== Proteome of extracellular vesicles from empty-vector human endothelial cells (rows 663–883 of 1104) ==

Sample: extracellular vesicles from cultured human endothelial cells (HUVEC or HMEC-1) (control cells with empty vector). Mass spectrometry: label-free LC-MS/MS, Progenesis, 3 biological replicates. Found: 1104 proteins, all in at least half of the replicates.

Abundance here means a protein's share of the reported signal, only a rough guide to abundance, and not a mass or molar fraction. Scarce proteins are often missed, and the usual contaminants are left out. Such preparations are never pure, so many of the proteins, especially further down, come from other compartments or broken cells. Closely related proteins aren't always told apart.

rank	gene	description	amount (ppm)
663	DNAJB4	DnaJ homolog subfamily B member 4	120
664	BMP1/TLL2/TLL1	Bone morphogenetic protein 1	110
665	INTS7	Integrator complex subunit 7	110
666	CHP1	Calcineurin B homologous protein 1	110
667	TUBA4A	Tubulin alpha-4A chain	110
668	SKIC8	Superkiller complex protein 8	110
669	NECTIN2	Nectin-2	110
670	ACOT7	Cytosolic acyl coenzyme A thioester hydrolase	110
671	CSNK2A1/CSNK2A3	Casein kinase II subunit alpha	110
672	APEH	Acylamino-acid-releasing enzyme	110
673	LTBP1	Latent-transforming growth factor beta-binding protein 1	110
674	PLXNA2/PLXNA4	Plexin-A2	110
675	IGF2R	Cation-independent mannose-6-phosphate receptor	110
676	UAP1/UAP1L1	UDP-N-acetylhexosamine pyrophosphorylase	110
677	ARF4	ADP-ribosylation factor 4	110
678	UBE2L3	Ubiquitin-conjugating enzyme E2 L3	110
679	PLS3/LCP1/PLS1	Plastin-3	110
680	MYO1C/MYO1F	Unconventional myosin-Ic	110
681	GID8	Glucose-induced degradation protein 8 homolog	110
682	NPEPPS/NPEPPSL1	Puromycin-sensitive aminopeptidase	110
683	RAP2C	Ras-related protein Rap-2c	110
684	SLC31A1	High affinity copper uptake protein 1	110
685	SAR1A	Small COPII coat GTPase SAR1A	110
686	MITD1	MIT domain-containing protein 1	110
687	KARS1	Lysine--tRNA ligase	110
688	EIF4A2	Eukaryotic initiation factor 4A-II	100
689	ATIC	Bifunctional purine biosynthesis protein ATIC	100
690	PROCR	Endothelial protein C receptor	100
691	TUBB1	Tubulin beta-1 chain	100
692	ARPC1B	Actin-related protein 2/3 complex subunit 1B	100
693	HSPA5	Endoplasmic reticulum chaperone BiP	100
694	ITGA10	Integrin alpha-10	100
695	PRKAR1A	cAMP-dependent protein kinase type I-alpha regulatory subunit	100
696	NOTCH1	Neurogenic locus notch homolog protein 1	100
697	RFTN1	Raftlin	100
698	MEMO1	Protein MEMO1	99
699	GFPT1/GFPT2	Glutamine--fructose-6-phosphate aminotransferase [isomerizing] 1	99
700	CSNK2B	Casein kinase II subunit beta	99
701	NMT1/NMT2	Glycylpeptide N-tetradecanoyltransferase 1	98
702	PPP1CB	Serine/threonine-protein phosphatase PP1-beta catalytic subunit	98
703	EEF1D	Elongation factor 1-delta	98
704	MCM7	DNA replication licensing factor MCM7	98
705	MPZL1	Myelin protein zero-like protein 1	98
706	NAGK	N-acetyl-D-glucosamine kinase	97
707	LUC7L2	Putative RNA-binding protein Luc7-like 2	97
708	SMC1A	Structural maintenance of chromosomes protein 1A	97
709	FLNC	Filamin-C	96
710	ADA	Adenosine deaminase	96
711	CYFIP1/CYFIP2	Cytoplasmic FMR1-interacting protein 1	95
712	C1QTNF5	Complement C1q tumor necrosis factor-related protein 5	95
713	STX4	Syntaxin-4	95
714	TGFBR2	TGF-beta receptor type-2	94
715	COL8A1	Collagen alpha-1(VIII) chain	94
716	PLEKHB2	Pleckstrin homology domain-containing family B member 2	94
717	TMEM106B	Transmembrane protein 106B	94
718	NAA15/NAA16	N-alpha-acetyltransferase 15, NatA auxiliary subunit	92
719	RAB3B	Ras-related protein Rab-3B	92
720	MAP1B/MAP1A	Microtubule-associated protein 1B	92
721	RAB5A	Ras-related protein Rab-5A	92
722	AIMP1	Aminoacyl tRNA synthase complex-interacting multifunctional protein 1	91
723	H1-4/H1-6	Histone H1.4	91
724	TEK	Angiopoietin-1 receptor	91
725	CNP	2',3'-cyclic-nucleotide 3'-phosphodiesterase	91
726	DNM2/DNM3	Dynamin-2	91
727	AP2A2	AP-2 complex subunit alpha-2	91
728	FAM234A	Protein FAM234A	90
729	STX12	Syntaxin-12	90
730	ACTL6A/ACTL6B	Actin-like protein 6A	90
731	CLDN5	Claudin-5	90
732	PCBP1	Poly(rC)-binding protein 1	90
733	SRP14	Signal recognition particle 14 kDa protein	90
734	UBR4	E3 ubiquitin-protein ligase UBR4	89
735	BUB3	Mitotic checkpoint protein BUB3	89
736	S100A6	Protein S100-A6	88
737	BAG5	BAG family molecular chaperone regulator 5	88
738	WARS1	Tryptophan--tRNA ligase, cytoplasmic	88
739	SND1	Staphylococcal nuclease domain-containing protein 1	88
740	PSME3	Proteasome activator complex subunit 3	88
741	HNRNPA1/HNRNPA1L2	Heterogeneous nuclear ribonucleoprotein A1	88
742	CYRIB/CYRIA	CYFIP-related Rac1 interactor B	88
743	DCTN1	Dynactin subunit 1	87
744	MTREX	Exosome RNA helicase MTR4	87
745	NPC1	NPC intracellular cholesterol transporter 1	87
746	CAPZA2	F-actin-capping protein subunit alpha-2	87
747	COPS7A	COP9 signalosome complex subunit 7a	86
748	PPP1R7	Protein phosphatase 1 regulatory subunit 7	86
749	G6PD	Glucose-6-phosphate 1-dehydrogenase	86
750	PA2G4	Proliferation-associated protein 2G4	86
751	RNH1	Ribonuclease inhibitor	85
752	TALDO1	Transaldolase	84
753	STRAP	Serine-threonine kinase receptor-associated protein	84
754	GNA13	Guanine nucleotide-binding protein subunit alpha-13	84
755	PEBP1	Phosphatidylethanolamine-binding protein 1	84
756	SRSF1	Serine/arginine-rich splicing factor 1	84
757	LDLR	Low-density lipoprotein receptor	83
758	CAPN1	Calpain-1 catalytic subunit	83
759	PTPRB	Receptor-type tyrosine-protein phosphatase beta	83
760	TRIM28	Transcription intermediary factor 1-beta	83
761	GLUD1/GLUD2	Glutamate dehydrogenase 1, mitochondrial	83
762	UBE2N/UBE2NL	Ubiquitin-conjugating enzyme E2 N	82
763	RAB13	Ras-related protein Rab-13	82
764	SLC12A2	Solute carrier family 12 member 2	82
765	FN3KRP	Ketosamine-3-kinase	82
766	GPC1	Glypican-1	82
767	PSMD5	26S proteasome non-ATPase regulatory subunit 5	81
768	PPIB	Peptidyl-prolyl cis-trans isomerase B	80
769	PSEN1/PSEN2	Presenilin-1	80
770	TMEM165	Putative divalent cation/proton antiporter TMEM165	79
771	PRPF8	Pre-mRNA-processing-splicing factor 8	79
772	RBM39/RBM23	RNA-binding protein 39	79
773	PACSIN2	Protein kinase C and casein kinase substrate in neurons protein 2	79
774	CHMP1B	Charged multivesicular body protein 1b	79
775	FGF2	Fibroblast growth factor 2	78
776	TUBB2A	Tubulin beta-2A chain	78
777	PRKACA/PRKACG	cAMP-dependent protein kinase catalytic subunit alpha	77
778	UROD	Uroporphyrinogen decarboxylase	77
779	DUT	Deoxyuridine 5'-triphosphate nucleotidohydrolase, mitochondrial	77
780	GNAI1	Guanine nucleotide-binding protein G(i) subunit alpha-1	76
781	MAPK1	Mitogen-activated protein kinase 1	76
782	COPS2	COP9 signalosome complex subunit 2	76
783	PGD	6-phosphogluconate dehydrogenase, decarboxylating	76
784	MMRN2	Multimerin-2	75
785	SMC3	Structural maintenance of chromosomes protein 3	75
786	LNPEP	Leucyl-cystinyl aminopeptidase	75
787	EIF2S1	Eukaryotic translation initiation factor 2 subunit 1	75
788	MTA2/MTA1	Metastasis-associated protein MTA2	74
789	LAMTOR1	Ragulator complex protein LAMTOR1	74
790	PCBP2/PCBP3	Poly(rC)-binding protein 2	74
791	CACYBP	Calcyclin-binding protein	74
792	HSPD1	60 kDa heat shock protein, mitochondrial	74
793	NAGLU	Alpha-N-acetylglucosaminidase	74
794	SNRNP70	U1 small nuclear ribonucleoprotein 70 kDa	73
795	DNM1L	Dynamin-1-like protein	73
796	PVR	Poliovirus receptor	73
797	SSB	Lupus La protein	73
798	DDX6	Probable ATP-dependent RNA helicase DDX6	73
799	MAP2K1	Dual specificity mitogen-activated protein kinase kinase 1	73
800	TMED10	Transmembrane emp24 domain-containing protein 10	72
801	GLB1	Beta-galactosidase	72
802	SLC2A14	Solute carrier family 2, facilitated glucose transporter member 14	71
803	LRRC57	Leucine-rich repeat-containing protein 57	70
804	RAB6A/RAB6B	Ras-related protein Rab-6A	70
805	SLC39A14	Metal cation symporter ZIP14	69
806	RBBP4	Histone-binding protein RBBP4	69
807	ECPAS	Proteasome adapter and scaffold protein ECM29	67
808	NONO	Non-POU domain-containing octamer-binding protein	67
809	ACSL4	Long-chain-fatty-acid--CoA ligase 4	67
810	AP1M1/AP1M2	AP-1 complex subunit mu-1	67
811	MCM4	DNA replication licensing factor MCM4	67
812	APRT	Adenine phosphoribosyltransferase	67
813	SNRPB2/SNRPA	U2 small nuclear ribonucleoprotein B''	66
814	PURB	Transcriptional regulator protein Pur-beta	66
815	CCBE1	Collagen and calcium-binding EGF domain-containing protein 1	66
816	RAC2	Ras-related C3 botulinum toxin substrate 2	66
817	HNRNPL	Heterogeneous nuclear ribonucleoprotein L	66
818	EPB41L2	Band 4.1-like protein 2	66
819	PARP4	Protein mono-ADP-ribosyltransferase PARP4	66
820	SPNS1	Protein spinster homolog 1	66
821	CNN2	Calponin-2	65
822	GLG1	Golgi apparatus protein 1	65
823	CD2AP	CD2-associated protein	65
824	FARSB	Phenylalanine--tRNA ligase beta subunit	65
825	LGALS3	Galectin-3	65
826	ISYNA1	Inositol-3-phosphate synthase 1	65
827	COPS3	COP9 signalosome complex subunit 3	64
828	SKP1	S-phase kinase-associated protein 1	63
829	HEG1	Protein HEG homolog 1	63
830	CSTB	Cystatin-B	63
831	LMNB1	Lamin-B1	62
832	ITGB4	Integrin beta-4	62
833	FMNL3	Formin-like protein 3	62
834	S1PR1	Sphingosine 1-phosphate receptor 1	62
835	EFTUD2	116 kDa U5 small nuclear ribonucleoprotein component	61
836	MAN2B1	Lysosomal alpha-mannosidase	61
837	APLP2	Amyloid beta precursor like protein 2	61
838	GNS	N-acetylglucosamine-6-sulfatase	61
839	G3BP1	Ras GTPase-activating protein-binding protein 1	61
840	SF3A1	Splicing factor 3A subunit 1	61
841	MAP4	Microtubule-associated protein 4	60
842	ESYT1	Extended synaptotagmin-1	60
843	TMOD3	Tropomodulin-3	60
844	MCM3	DNA replication licensing factor MCM3	60
845	DCTN2	Dynactin subunit 2	60
846	GAA	Lysosomal alpha-glucosidase	59
847	TMED2	Transmembrane emp24 domain-containing protein 2	59
848	ALAD	Delta-aminolevulinic acid dehydratase	59
849	MCM5	DNA replication licensing factor MCM5	59
850	HNRNPA3	Heterogeneous nuclear ribonucleoprotein A3	59
851	STX3	Syntaxin-3	58
852	SF3B4	Splicing factor 3B subunit 4	58
853	SHMT1	Serine hydroxymethyltransferase, cytosolic	58
854	SEC31A/SEC31B	Protein transport protein Sec31A	57
855	SPARC	SPARC	57
856	VPS26A	Vacuolar protein sorting-associated protein 26A	57
857	LAMP3	Lysosome-associated membrane glycoprotein 3	56
858	SLC16A3	Monocarboxylate transporter 4	56
859	TMED9	Transmembrane emp24 domain-containing protein 9	56
860	AP1B1	AP-1 complex subunit beta-1	56
861	ATP6AP2	Renin receptor	55
862	ITCH	E3 ubiquitin-protein ligase Itchy homolog	55
863	PCMT1	Protein-L-isoaspartate(D-aspartate) O-methyltransferase	54
864	SYPL1	Synaptophysin-like protein 1	54
865	SLC35F6	Solute carrier family 35 member F6	54
866	BASP1	Brain acid soluble protein 1	54
867	SEC13	Protein SEC13 homolog	54
868	PABPC4	Polyadenylate-binding protein 4	53
869	ANGPT2	Angiopoietin-2	53
870	HNRNPH2	Heterogeneous nuclear ribonucleoprotein H2	52
871	SEPTIN9	Septin-9	52
872	RRAS2	Ras-related protein R-Ras2	52
873	PDIA3	Protein disulfide-isomerase A3	52
874	ARPC5L	Actin-related protein 2/3 complex subunit 5-like protein	51
875	TM9SF2	Transmembrane 9 superfamily member 2	51
876	TNFRSF10B	Tumor necrosis factor receptor superfamily member 10B	51
877	AK2	Adenylate kinase 2, mitochondrial	51
878	PARK7	Parkinson disease protein 7	51
879	SEPTIN11/SEPTIN6	Septin-11	51
880	MMRN1	Multimerin-1	50
881	RPL37	Large ribosomal subunit protein eL37	50
882	ARF6/TRIM23	ADP-ribosylation factor 6	50
883	SVIP	Small VCP/p97-interacting protein	50